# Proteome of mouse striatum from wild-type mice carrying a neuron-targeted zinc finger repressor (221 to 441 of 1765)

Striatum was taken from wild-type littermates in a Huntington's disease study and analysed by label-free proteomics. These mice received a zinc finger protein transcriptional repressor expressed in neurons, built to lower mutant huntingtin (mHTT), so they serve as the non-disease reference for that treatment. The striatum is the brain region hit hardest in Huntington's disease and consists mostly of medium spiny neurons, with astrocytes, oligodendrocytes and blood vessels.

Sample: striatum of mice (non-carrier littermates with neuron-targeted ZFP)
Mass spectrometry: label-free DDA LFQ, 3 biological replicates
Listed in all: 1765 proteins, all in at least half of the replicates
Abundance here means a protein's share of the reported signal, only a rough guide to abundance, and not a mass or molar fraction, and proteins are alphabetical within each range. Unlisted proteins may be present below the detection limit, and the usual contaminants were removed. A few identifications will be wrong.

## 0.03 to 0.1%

Aak1
Aars1
Abat
Acat2
Acly
Actr1b
Actr2
Adcy5
Add2
Ahcyl1
Aldh5a1
Amph
Ank3
Ap2a1
Ap2a2
Aqp4
Arpc1a
Arpc3
Atp2a2
Atp2b1
Atp5f1c
Atp5f1d
Atp5if1
Atp6v0a1
Atp6v1c1
Bcan
Bin1
Cadm2
Cadm3
Canx
Capza2
Capzb
Cct3
Cct4
Cd82
Cit
Cltb
Cntn1
Coro1a
Crip2
Crym
Csrp1
Cst3
Ctsd
Cttn
Cyfip2
Dlg2
Dlg4
Dlst
Dmtn
Dnm1l
Dpysl3
Dpysl5
Efhd2
Epb41l1
Fabp3
Fabp5
Fh
Fkbp1a
Fscn1
Gatd3
Gdi2
Gfap
Glo1
Gnb4
Gstm1
H1-0
H2ax
Hagh
Hbb-b2
Hint1
Hip1r
Hnrnpa0
Hnrnpa1
Hnrnpa3
Hnrnpc
Hnrnpk
Hnrnpm
Hpca
Hsp90aa1
Hspa12a
Hspa4
Hspa4l
Hspa5
Hsph1
Icam5
Igsf8
Immt
Iqsec1
Kgd4
Kiaa1671
Lasp1
Lsamp
Ly6h
Mag
Map1lc3a
Map2k1
Map4
Mapk1
Mapre2
Marcks
Mink1
Mtpn
Myef2
Myh10
Napg
Ncam1
Ncan
Nckap1
Ncl
Ndrg2
Ndufa10
Ndufa2
Ndufa7
Ndufb1
Ndufb4
Ndufb5
Ndufb8
Ndufb9
Ndufs1
Ndufs5
Ndufv1
Necap1
Nefh
Negr1
Nfasc
Ociad2
Opa1
Pacsin1
Pak1
Palm
Park7
Pcbp1
Pclo
Pcmt1
Pde1b
Pdhx
Pdia3
Pdxk
Pfkm
Pfkp
Pfn1
Pfn2
Pgrmc1
Phb1
Phf24
Phgdh
Phyhipl
Pip4k2b
Pitpna
Plcb1
Plpp3
Ppp3r1
Prdx2
Prdx6
Prkar2b
Prkcb
Prkcg
Prrt1
Psd3
Psmd2
Pspc1
Pura
Qdpr
Ran
Rbmxl1
Rpl13
Rpl18a
Rpl26
Rpl28
Rpl29
Rpl36
Rpl4
Rpl8
Rps13
Rps19
Rtn3
Scamp1
Sdha
Septin11
Septin5
Septin6
Septin8
Sfxn3
Sirpa
Slc17a7
Slc25a11
Slc25a12
Slc25a22
Slc3a2
Slc6a11
Sod1
Srcin1
Srsf3
Stip1
Sucla2
Sv2b
Synpo
Tagln3
Taldo1
Tmod2
Tmsb10
Tmsb4x
Tnr
Tomm70
Tpm1
Tubb2b
Tubb6
Tufm
Ube2v1
Uqcrb
Vamp2
Vapa
Vapb
Vat1
Vcan
Vcp
Vdac2
Vim
Vsnl1
Wdr1